== Proteins co-purifying with GFP-LC3B from human MCF-7 breast cancer cells, compared with a GFP control ==

LC3B (MAP1LC3B) is the best-known ATG8-family protein and a standard marker of autophagosomes. It binds LIR-motif-containing cargo receptors and adaptors. In MCF-7 breast cancer cells, doxycycline was used to induce GFP-tagged LC3B, and the fusion was isolated with anti-GFP beads. The comparison is with pull-downs of a GFP-3xFLAG tag alone. Peptides shared between LC3A and LC3B mean the bait row cannot fully separate these two paralogues.

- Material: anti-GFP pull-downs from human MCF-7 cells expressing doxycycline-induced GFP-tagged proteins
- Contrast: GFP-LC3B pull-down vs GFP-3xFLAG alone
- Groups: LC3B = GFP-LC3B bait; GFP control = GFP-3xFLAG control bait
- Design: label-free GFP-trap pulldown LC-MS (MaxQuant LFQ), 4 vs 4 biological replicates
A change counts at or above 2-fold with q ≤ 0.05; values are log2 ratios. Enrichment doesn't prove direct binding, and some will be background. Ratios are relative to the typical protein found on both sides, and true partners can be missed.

Of 168 proteins compared, 85 were enriched.

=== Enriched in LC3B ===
- UBB Ubiquitin-60S ribosomal protein L40 [B4DV12] [+3.2]
- RPL8 Large ribosomal subunit protein uL2 [P62917] [+2.5]
- RPL6 Large ribosomal subunit protein eL6 [Q02878] [+2.5]
- SERBP1 SERPINE1 mRNA-binding protein 1 [Q8NC51] [+2.3]
- DHX9 ATP-dependent RNA helicase A [Q08211] [+1.8]
- NCL Nucleolin [P19338] [+1.8]
- H4C1 Histone H4 [P62805] [+1.7]
- H3-3A/H3-4/H3-5 Histone H3.3 [P84243] [+1.6]
- HNRNPA2B1 Heterogeneous nuclear ribonucleoproteins A2/B1 [P22626] [+1.6]
- ACTG1/ACTB Actin, cytoplasmic 2 [P63261] [+1.5]
- SF3B1 Splicing factor 3B subunit 1 [O75533] [+1.5]
- SRSF7 Serine/arginine-rich splicing factor 7 [Q16629] [+1.5]
- PRPF8 Pre-mRNA-processing-splicing factor 8 [Q6P2Q9] [+1.3]
- HNRNPA1/HNRNPA1L2 Heterogeneous nuclear ribonucleoprotein A1 [P09651] [+1.2]
- H1-2/H1-3 Histone H1.2 [P16403] [+1.1]

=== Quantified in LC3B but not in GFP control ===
- SQSTM1 Sequestosome-1 [Q13501] [4/4 replicates]
- HADHA Trifunctional enzyme subunit alpha, mitochondrial [P40939] [4/4 replicates]
- HADHB Trifunctional enzyme subunit beta, mitochondrial [P55084] [4/4 replicates]
- TEX264 Testis-expressed protein 264 [Q9Y6I9] [4/4 replicates]
- FYCO1 FYVE and coiled-coil domain-containing protein 1 [Q9BQS8] [4/4 replicates]
- ATG3 Ubiquitin-like-conjugating enzyme ATG3 [Q9NT62] [4/4 replicates]
- ATG7 Ubiquitin-like modifier-activating enzyme ATG7 [O95352] [4/4 replicates]
- NIPSNAP1 Protein NipSnap homolog 1 [Q9BPW8] [4/4 replicates]
- RBMX RNA-binding motif protein, X chromosome [P38159] [4/4 replicates]
- TBC1D5 TBC1 domain family member 5 [Q92609] [4/4 replicates]
- CCDC47 PAT complex subunit CCDC47 [Q96A33] [4/4 replicates]
- SAFB Scaffold attachment factor B1 [Q15424] [4/4 replicates]
- DCAF1 DDB1- and CUL4-associated factor 1 [Q9Y4B6] [4/4 replicates]
- TP53BP1 TP53-binding protein 1 [Q12888] [4/4 replicates]
- DDB1 DNA damage-binding protein 1 [Q16531] [4/4 replicates]
- LRPPRC Leucine-rich PPR motif-containing protein, mitochondrial [P42704] [4/4 replicates]
- TBC1D9 TBC1 domain family member 9 [Q6ZT07] [4/4 replicates]
- H2AC14/H2AC12/H2AJ/… Histone H2A type 1-J [Q99878] [4/4 replicates]
- NIPSNAP2 Protein NipSnap homolog 2 [O75323] [4/4 replicates]
- ATG4B Cysteine protease ATG4B [Q9Y4P1] [4/4 replicates]
- GLG1 Golgi apparatus protein 1 [Q92896] [4/4 replicates]
- KEAP1 Kelch-like ECH-associated protein 1 [Q14145] [4/4 replicates]
- TEX2 Testis-expressed protein 2 [Q8IWB9] [4/4 replicates]
- SNX18 Sorting nexin-18 [Q96RF0] [4/4 replicates]
- SFPQ Splicing factor, proline- and glutamine-rich [P23246] [4/4 replicates]
- AVL9 Late secretory pathway protein AVL9 homolog [Q8NBF6] [4/4 replicates]
- ATG16L1 Autophagy-related protein 16-1 [Q676U5] [4/4 replicates]
- AGRN Agrin [O00468] [4/4 replicates]
- SAFB2 Scaffold attachment factor B2 [Q14151] [4/4 replicates]
- SDC2 Syndecan-2 [P34741] [4/4 replicates]
- RPL31 Large ribosomal subunit protein eL31 [P62899] [4/4 replicates]
- AKAP11 A-kinase anchor protein 11 [Q9UKA4] [4/4 replicates]
- GPC4 Glypican-4 [O75487] [4/4 replicates]
- PRDX4 Peroxiredoxin-4 [Q13162] [4/4 replicates]
- RPL26 Large ribosomal subunit protein uL24 [P61254] [4/4 replicates]
- YIPF3 Protein YIPF3 [Q9GZM5] [4/4 replicates]
- RPL7A Large ribosomal subunit protein eL8 [P62424] [4/4 replicates]
- TECR Very-long-chain enoyl-CoA reductase [Q9NZ01] [4/4 replicates]
- HACD3 Very-long-chain (3R)-3-hydroxyacyl-CoA dehydratase 3 [Q9P035] [4/4 replicates]
- RPL27 Large ribosomal subunit protein eL27 [P61353] [4/4 replicates]
- RPL7 Large ribosomal subunit protein uL30 [P18124] [4/4 replicates]
- RPL12 Large ribosomal subunit protein uL11 [P30050] [4/4 replicates]
- SCYL1 N-terminal kinase-like protein [Q96KG9] [4/4 replicates]
- OSBPL8 Oxysterol-binding protein-related protein 8 [Q9BZF1] [4/4 replicates]
- ATG5 Autophagy protein 5 [Q9H1Y0] [4/4 replicates]
- RPL10A Large ribosomal subunit protein uL1 [P62906] [4/4 replicates]
- RPL18 Large ribosomal subunit protein eL18 [Q07020] [4/4 replicates]
- RPL28 Large ribosomal subunit protein eL28 [P46779] [4/4 replicates]
- RPL3 Large ribosomal subunit protein uL3 [P39023] [4/4 replicates]
- SRSF10 Serine/arginine-rich splicing factor 10 [O75494] [4/4 replicates]
- PRKDC DNA-dependent protein kinase catalytic subunit [P78527] [4/4 replicates]
- RPL13A Large ribosomal subunit protein uL13 [P40429] [4/4 replicates]
- RPL17 Large ribosomal subunit protein uL22 [P18621] [4/4 replicates]
- CLTA Clathrin light chain A [P09496] [4/4 replicates]
- RPL10 Ribosomal protein L10 [F8W7C6] [4/4 replicates]
- SF3B2 Splicing factor 3B subunit 2 [Q13435] [4/4 replicates]
- PRKAR1A cAMP-dependent protein kinase type I-alpha regulatory subunit [P10644] [4/4 replicates]
- ETF1 Eukaryotic peptide chain release factor subunit 1 [P62495] [4/4 replicates]
- MAP1B Microtubule-associated protein 1B [P46821] [4/4 replicates]
- CTPS1 CTP synthase 1 [P17812] [4/4 replicates]
- CPT1A Carnitine O-palmitoyltransferase 1, liver isoform [P50416] [4/4 replicates]
- HNRNPL Heterogeneous nuclear ribonucleoprotein L [P14866] [4/4 replicates]
- FTSJ3 pre-rRNA 2'-O-ribose RNA methyltransferase FTSJ3 [Q8IY81] [4/4 replicates]
- GTF2I General transcription factor II-I [P78347] [4/4 replicates]
- PHB1 Prohibitin 1 [P35232] [4/4 replicates]
- DDX21 Nucleolar RNA helicase 2 [Q9NR30] [4/4 replicates]
- RPLP0 Large ribosomal subunit protein uL10 [P05388] [4/4 replicates]
- P4HB Protein disulfide-isomerase [P07237] [4/4 replicates]
- MATR3 Matrin-3 [P43243] [4/4 replicates]
- HNRNPM Heterogeneous nuclear ribonucleoprotein M [P52272] [4/4 replicates]

Among the proteins found only with LC3B are the ER-phagy receptor TEX264 and FYCO1, an adaptor that links LC3-decorated vesicles to microtubule transport. The cargo receptor SQSTM1 and the conjugation enzymes ATG3 and ATG7 are also in this group. Histones, several ribosomal proteins, nucleolin and hnRNPs A1 and A2/B1 are moderately higher but also appear with GFP alone. They probably reflect nonspecific background rather than LC3B partners.